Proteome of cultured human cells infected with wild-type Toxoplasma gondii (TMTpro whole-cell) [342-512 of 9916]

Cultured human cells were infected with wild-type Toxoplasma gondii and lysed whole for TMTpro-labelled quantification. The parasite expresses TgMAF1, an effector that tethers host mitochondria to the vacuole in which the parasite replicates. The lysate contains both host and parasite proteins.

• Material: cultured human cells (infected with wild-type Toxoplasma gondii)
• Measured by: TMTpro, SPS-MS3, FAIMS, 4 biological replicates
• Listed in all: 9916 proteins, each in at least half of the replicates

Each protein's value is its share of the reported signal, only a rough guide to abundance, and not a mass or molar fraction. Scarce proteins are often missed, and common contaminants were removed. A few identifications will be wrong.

| rank | symbol | protein name | organism | abundance (%) |
| --- | --- | --- | --- | --- |
| 342 | ETFB | Electron transfer flavoprotein subunit beta | Homo sapiens | 0.06 |
| 343 | TMPO | Lamina-associated polypeptide 2, isoform alpha | Homo sapiens | 0.06 |
| 344 | TGGT1_253290 | valine--tRNA ligase | Toxoplasma gondii | 0.06 |
| 345 | CHD4 | Chromodomain-helicase-DNA-binding protein 4 | Homo sapiens | 0.06 |
| 346 | TGGT1_309590 | Rhoptry protein ROP1 | Toxoplasma gondii | 0.06 |
| 347 | SNRNP200 | U5 small nuclear ribonucleoprotein 200 kDa helicase | Homo sapiens | 0.059 |
| 348 | RBM28 | RNA-binding protein 28 | Homo sapiens | 0.059 |
| 349 | TGGT1_290950 | Clathrin heavy chain | Toxoplasma gondii | 0.058 |
| 350 | TGGT1_260180 | Uncharacterized protein | Toxoplasma gondii | 0.058 |
| 351 | TGGT1_214290 | DJ-1 family protein | Toxoplasma gondii | 0.058 |
| 352 | NME2/NME2P1 | Nucleoside diphosphate kinase B | Homo sapiens | 0.058 |
| 353 | PHB2 | Prohibitin-2 | Homo sapiens | 0.058 |
| 354 | TGGT1_223140 | tRNA binding domain-containing protein | Toxoplasma gondii | 0.058 |
| 355 | SF3B2 | Splicing factor 3B subunit 2 | Homo sapiens | 0.058 |
| 356 | PA2G4 | Proliferation-associated protein 2G4 | Homo sapiens | 0.058 |
| 357 | TGGT1_256970 | H(+)-transporting two-sector ATPase | Toxoplasma gondii | 0.058 |
| 358 | TGGT1_228470 | Ribosomal protein L15 | Toxoplasma gondii | 0.058 |
| 359 | TGGT1_279420 | Tsp1 domain TSP12 (Precursor),related protein | Toxoplasma gondii | 0.058 |
| 360 | SND1 | Staphylococcal nuclease domain-containing protein 1 | Homo sapiens | 0.058 |
| 361 | RPS3A | Small ribosomal subunit protein eS1 | Homo sapiens | 0.057 |
| 362 | TGGT1_255260 | Apical membrane antigen AMA1 | Toxoplasma gondii | 0.057 |
| 363 | ATAD3A | ATPase family AAA domain-containing protein 3A | Homo sapiens | 0.057 |
| 364 | GANAB | Neutral alpha-glucosidase AB | Homo sapiens | 0.057 |
| 365 | HNRNPA0 | Heterogeneous nuclear ribonucleoprotein A0 | Homo sapiens | 0.057 |
| 366 | TGGT1_254720 | Dense granule protein GRA8 | Toxoplasma gondii | 0.057 |
| 367 | SNRPB/SNRPN | Small nuclear ribonucleoprotein-associated proteins B and B' | Homo sapiens | 0.056 |
| 368 | TGGT1_291960 | Rhoptry kinase family protein ROP40 (Incomplete catalytic triad) | Toxoplasma gondii | 0.056 |
| 369 | MYOF | Myoferlin | Homo sapiens | 0.056 |
| 370 | ANXA2/ANXA2P2 | Annexin A2 | Homo sapiens | 0.056 |
| 371 | TGGT1_298610 | GYF domain-containing protein | Toxoplasma gondii | 0.056 |
| 372 | TGGT1_221320 | Acetyl-CoA carboxylase ACC1 | Toxoplasma gondii | 0.056 |
| 373 | PNN | Pinin | Homo sapiens | 0.056 |
| 374 | EPRS1 | Bifunctional glutamate/proline--tRNA ligase | Homo sapiens | 0.056 |
| 375 | POLR2A | DNA-directed RNA polymerase II subunit RPB1 | Homo sapiens | 0.056 |
| 376 | RAN | GTP-binding nuclear protein Ran | Homo sapiens | 0.056 |
| 377 | SF3B3 | Splicing factor 3B subunit 3 | Homo sapiens | 0.056 |
| 378 | STIP1 | Stress-induced-phosphoprotein 1 | Homo sapiens | 0.056 |
| 379 | TGGT1_268835 | Uncharacterized protein | Toxoplasma gondii | 0.055 |
| 380 | PRPF6 | Pre-mRNA-processing factor 6 | Homo sapiens | 0.055 |
| 381 | TGGT1_247470 | Nucleolar protein 56 | Toxoplasma gondii | 0.055 |
| 382 | TGGT1_300260 | threonine--tRNA ligase | Toxoplasma gondii | 0.055 |
| 383 | PRDX1 | Peroxiredoxin-1 | Homo sapiens | 0.055 |
| 384 | TGGT1_294898 | Tetratricopeptide repeat-containing protein | Toxoplasma gondii | 0.055 |
| 385 | THRAP3 | Thyroid hormone receptor-associated protein 3 | Homo sapiens | 0.055 |
| 386 | DDX3X | ATP-dependent RNA helicase DDX3X | Homo sapiens | 0.055 |
| 387 | TGGT1_293690 | Profilin | Toxoplasma gondii | 0.055 |
| 388 | RALY | RNA-binding protein Raly | Homo sapiens | 0.055 |
| 389 | TGGT1_218820 | Alba 2 | Toxoplasma gondii | 0.054 |
| 390 | TGGT1_271050 | SAG-related sequence SRS34A | Toxoplasma gondii | 0.054 |
| 391 | TGGT1_220400 | Actin depolymerizing factor ADF | Toxoplasma gondii | 0.054 |
| 392 | RPL10 | Large ribosomal subunit protein uL16 | Homo sapiens | 0.054 |
| 393 | CD44 | CD44 antigen | Homo sapiens | 0.054 |
| 394 | RPS14 | Small ribosomal subunit protein uS11 | Homo sapiens | 0.054 |
| 395 | TGGT1_363030 | Rhoptry protein ROP8 | Toxoplasma gondii | 0.054 |
| 396 | RPS3 | Small ribosomal subunit protein uS3 | Homo sapiens | 0.054 |
| 397 | TGGT1_227948 | Peptidase M16 inactive domain-containing protein | Toxoplasma gondii | 0.054 |
| 398 | TGGT1_286450 | Dense granule protein GRA5 | Toxoplasma gondii | 0.054 |
| 399 | TGGT1_232660 | Hsp70 interacting protein HIP | Toxoplasma gondii | 0.054 |
| 400 | TGGT1_265450 | Phosphotransferase | Toxoplasma gondii | 0.054 |
| 401 | TGGT1_268950 | HTH La-type RNA-binding domain-containing protein | Toxoplasma gondii | 0.054 |
| 402 | RPS2 | Small ribosomal subunit protein uS5 | Homo sapiens | 0.053 |
| 403 | TGGT1_217740 | 3-oxoacyl-[acyl-carrier-protein] reductase | Toxoplasma gondii | 0.053 |
| 404 | TGGT1_273460 | Eukaryotic translation initiation factor 3 subunit L | Toxoplasma gondii | 0.053 |
| 405 | HNRNPA3 | Heterogeneous nuclear ribonucleoprotein A3 | Homo sapiens | 0.053 |
| 406 | TGGT1_263870 | glutamate--tRNA ligase | Toxoplasma gondii | 0.053 |
| 407 | TGGT1_222860 | Eukaryotic translation initiation factor 3 subunit B | Toxoplasma gondii | 0.052 |
| 408 | AK2 | Adenylate kinase 2, mitochondrial | Homo sapiens | 0.052 |
| 409 | EPPK1 | Epiplakin | Homo sapiens | 0.052 |
| 410 | TGGT1_253820 | Immune mapped protein 2 N-terminal domain-containing protein | Toxoplasma gondii | 0.052 |
| 411 | TGGT1_263700 | Ribosomal protein RPS14 | Toxoplasma gondii | 0.052 |
| 412 | TGGT1_313410 | Proteasome 26S regulatory subunit | Toxoplasma gondii | 0.052 |
| 413 | SAFB | Scaffold attachment factor B1 | Homo sapiens | 0.052 |
| 414 | XRCC6 | X-ray repair cross-complementing protein 6 | Homo sapiens | 0.052 |
| 415 | TGGT1_228190 | Putative eukaryotic initiation factor-3, subunit 5 | Toxoplasma gondii | 0.051 |
| 416 | RPS5 | Small ribosomal subunit protein uS7 | Homo sapiens | 0.051 |
| 417 | TPX2 | Targeting protein for Xklp2 | Homo sapiens | 0.051 |
| 418 | TRAP1 | Heat shock protein 75 kDa, mitochondrial | Homo sapiens | 0.051 |
| 419 | TGGT1_231410 | Uncharacterized protein | Toxoplasma gondii | 0.05 |
| 420 | NOP2 | 28S rRNA (cytosine(4447)-C(5))-methyltransferase | Homo sapiens | 0.05 |
| 421 | UHRF1 | E3 ubiquitin-protein ligase UHRF1 | Homo sapiens | 0.05 |
| 422 | GTPBP4 | GTP-binding protein 4 | Homo sapiens | 0.05 |
| 423 | RBM14 | RNA-binding protein 14 | Homo sapiens | 0.05 |
| 424 | SNRPD2 | Small nuclear ribonucleoprotein Sm D2 | Homo sapiens | 0.05 |
| 425 | TGGT1_220500 | UBX domain-containing protein | Toxoplasma gondii | 0.05 |
| 426 | LIMA1 | LIM domain and actin-binding protein 1 | Homo sapiens | 0.05 |
| 427 | NOLC1 | Nucleolar and coiled-body phosphoprotein 1 | Homo sapiens | 0.049 |
| 428 | DDX24 | ATP-dependent RNA helicase DDX24 | Homo sapiens | 0.049 |
| 429 | GLUD1/GLUD2 | Glutamate dehydrogenase 1, mitochondrial | Homo sapiens | 0.049 |
| 430 | NOP56 | Nucleolar protein 56 | Homo sapiens | 0.049 |
| 431 | TGGT1_324600 | Heat shock protein | Toxoplasma gondii | 0.049 |
| 432 | TGGT1_251690 | serine--tRNA ligase | Toxoplasma gondii | 0.049 |
| 433 | SMARCA5 | SWI/SNF-related matrix-associated actin-dependent regulator of chromatin subfamily A member 5 | Homo sapiens | 0.049 |
| 434 | RPL5 | Large ribosomal subunit protein uL18 | Homo sapiens | 0.049 |
| 435 | TGGT1_280600 | Histidine--tRNA ligase, cytoplasmic | Toxoplasma gondii | 0.049 |
| 436 | TGGT1_300310 | 26S proteasome regulatory subunit, S6a family AAA ATpase | Toxoplasma gondii | 0.049 |
| 437 | TGGT1_264080 | Acyl carrier protein | Toxoplasma gondii | 0.049 |
| 438 | TGGT1_278870 | Myosin F | Toxoplasma gondii | 0.048 |
| 439 | TGGT1_222020 | Phosphoglycerate kinase | Toxoplasma gondii | 0.048 |
| 440 | MYL6 | Myosin light polypeptide 6 | Homo sapiens | 0.048 |
| 441 | PDHB | Pyruvate dehydrogenase E1 component subunit beta, mitochondrial | Homo sapiens | 0.048 |
| 442 | TGGT1_269885A | Rhoptry metalloprotease toxolysin TLN1 | Toxoplasma gondii | 0.048 |
| 443 | SMARCA4 | SWI/SNF-related matrix-associated actin-dependent regulator of chromatin subfamily A member 4 | Homo sapiens | 0.048 |
| 444 | TLN1 | Talin-1 | Homo sapiens | 0.048 |
| 445 | NIPSNAP1 | Protein NipSnap homolog 1 | Homo sapiens | 0.048 |
| 446 | TGGT1_320600 | Cold-shock DNA-binding domain-containing protein | Toxoplasma gondii | 0.048 |
| 447 | TGGT1_320220 | Putative ubiquinol cytochrome c oxidoreductase | Toxoplasma gondii | 0.048 |
| 448 | RPL6 | Large ribosomal subunit protein eL6 | Homo sapiens | 0.048 |
| 449 | FBL | rRNA 2'-O-methyltransferase fibrillarin | Homo sapiens | 0.048 |
| 450 | SRSF6 | Serine/arginine-rich splicing factor 6 | Homo sapiens | 0.048 |
| 451 | RPL37A | Large ribosomal subunit protein eL43 | Homo sapiens | 0.048 |
| 452 | TGGT1_292080 | leucine--tRNA ligase | Toxoplasma gondii | 0.047 |
| 453 | MACROH2A1 | Core histone macro-H2A.1 | Homo sapiens | 0.047 |
| 454 | RPS27A | Ubiquitin-ribosomal protein eS31 fusion protein | Homo sapiens | 0.047 |
| 455 | TGGT1_215260 | Carbamoylphosphate synthetase | Toxoplasma gondii | 0.047 |
| 456 | ERLIN2 | Erlin-2 | Homo sapiens | 0.047 |
| 457 | MTA2 | Metastasis-associated protein MTA2 | Homo sapiens | 0.047 |
| 458 | TGGT1_289540 | Uncharacterized protein | Toxoplasma gondii | 0.047 |
| 459 | TGGT1_314100 | peptidylprolyl isomerase | Toxoplasma gondii | 0.047 |
| 460 | TGGT1_319920 | Dihydrolipoamide acetyltransferase component of pyruvate dehydrogenase complex | Toxoplasma gondii | 0.047 |
| 461 | TGGT1_221670 | FACT complex subunit | Toxoplasma gondii | 0.047 |
| 462 | TGGT1_282180 | Uncharacterized protein | Toxoplasma gondii | 0.047 |
| 463 | TGGT1_311430 | rRNA 2'-O-methyltransferase fibrillarin | Toxoplasma gondii | 0.047 |
| 464 | TGGT1_263070 | non-specific serine/threonine protein kinase | Toxoplasma gondii | 0.047 |
| 465 | TGGT1_244110 | Nucleosome assembly protein (Nap) protein | Toxoplasma gondii | 0.046 |
| 466 | TGGT1_289830 | Eukaryotic translation initiation factor 3 subunit I | Toxoplasma gondii | 0.046 |
| 467 | TXNDC5 | Thioredoxin domain-containing protein 5 | Homo sapiens | 0.046 |
| 468 | TOMM70 | Mitochondrial import receptor subunit TOM70 | Homo sapiens | 0.046 |
| 469 | RPS7 | Small ribosomal subunit protein eS7 | Homo sapiens | 0.046 |
| 470 | SART1 | U4/U6.U5 tri-snRNP-associated protein 1 | Homo sapiens | 0.046 |
| 471 | PDCD11 | Protein RRP5 homolog | Homo sapiens | 0.046 |
| 472 | TGGT1_230520 | Peptidyl-prolyl cis-trans isomerase | Toxoplasma gondii | 0.046 |
| 473 | SF3B1 | Splicing factor 3B subunit 1 | Homo sapiens | 0.046 |
| 474 | SF3A1 | Splicing factor 3A subunit 1 | Homo sapiens | 0.046 |
| 475 | TGGT1_313230 | Eukaryotic translation initiation factor 2 subunit 1 | Toxoplasma gondii | 0.045 |
| 476 | KHSRP | Far upstream element-binding protein 2 | Homo sapiens | 0.045 |
| 477 | MTHFD1L | Monofunctional C1-tetrahydrofolate synthase, mitochondrial | Homo sapiens | 0.045 |
| 478 | TGGT1_272910 | T-complex protein 1 subunit delta | Toxoplasma gondii | 0.045 |
| 479 | TGGT1_311090 | Ubiquitin carboxyl-terminal hydrolase | Toxoplasma gondii | 0.045 |
| 480 | TGGT1_204130 | Perforin-like protein PLP1 | Toxoplasma gondii | 0.045 |
| 481 | PSIP1 | PC4 and SFRS1-interacting protein | Homo sapiens | 0.045 |
| 482 | SDHA | Succinate dehydrogenase [ubiquinone] flavoprotein subunit, mitochondrial | Homo sapiens | 0.045 |
| 483 | TGGT1_233100 | Prohibitin | Toxoplasma gondii | 0.045 |
| 484 | TGGT1_223410 | Putative eukaryotic initiation factor-4E | Toxoplasma gondii | 0.044 |
| 485 | AHCTF1 | Protein ELYS | Homo sapiens | 0.044 |
| 486 | DKC1 | H/ACA ribonucleoprotein complex subunit DKC1 | Homo sapiens | 0.044 |
| 487 | TGGT1_278990 | Putative phosphate carrier | Toxoplasma gondii | 0.044 |
| 488 | HSPA4 | Heat shock 70 kDa protein 4 | Homo sapiens | 0.044 |
| 489 | SUPT16H | FACT complex subunit SPT16 | Homo sapiens | 0.044 |
| 490 | TGGT1_308020 | SAG-related sequence SRS57 | Toxoplasma gondii | 0.044 |
| 491 | TGGT1_308860 | Uncharacterized protein | Toxoplasma gondii | 0.044 |
| 492 | TGGT1_253900 | Delta-aminolevulinic acid dehydratase | Toxoplasma gondii | 0.044 |
| 493 | DSP | Desmoplakin | Homo sapiens | 0.044 |
| 494 | TGGT1_309820 | Ribosomal protein RPL11 | Toxoplasma gondii | 0.044 |
| 495 | RPL35A | Large ribosomal subunit protein eL33 | Homo sapiens | 0.044 |
| 496 | ATP2A2 | Sarcoplasmic/endoplasmic reticulum calcium ATPase 2 | Homo sapiens | 0.044 |
| 497 | ATP5F1C | ATP synthase F(1) complex subunit gamma, mitochondrial | Homo sapiens | 0.044 |
| 498 | PPIB | Peptidyl-prolyl cis-trans isomerase B | Homo sapiens | 0.044 |
| 499 | TGGT1_216880 | Guanine nucleotide-binding protein | Toxoplasma gondii | 0.043 |
| 500 | TGGT1_230160 | RRM domain-containing protein | Toxoplasma gondii | 0.043 |
| 501 | TGGT1_243800 | Putative long-chain fatty acid CoA ligase | Toxoplasma gondii | 0.043 |
| 502 | TGGT1_289650 | phosphoenolpyruvate carboxykinase (ATP) | Toxoplasma gondii | 0.043 |
| 503 | TGGT1_239820 | D-3-phosphoglycerate dehydrogenase | Toxoplasma gondii | 0.043 |
| 504 | TGGT1_260440 | Nuclear factor NF3 | Toxoplasma gondii | 0.043 |
| 505 | PABPC4 | Polyadenylate-binding protein 4 | Homo sapiens | 0.043 |
| 506 | RAD50 | DNA repair protein RAD50 | Homo sapiens | 0.043 |
| 507 | ZNF638 | Zinc finger protein 638 | Homo sapiens | 0.043 |
| 508 | TGGT1_229010 | Rhoptry neck protein RON4 | Toxoplasma gondii | 0.043 |
| 509 | RPS6 | Small ribosomal subunit protein eS6 | Homo sapiens | 0.043 |
| 510 | TGGT1_221470 | Uncharacterized protein | Toxoplasma gondii | 0.042 |
| 511 | TGGT1_231080 | Ribosomal protein RPL38 | Toxoplasma gondii | 0.042 |
| 512 | TGGT1_203600 | Transmembrane protein | Toxoplasma gondii | 0.042 |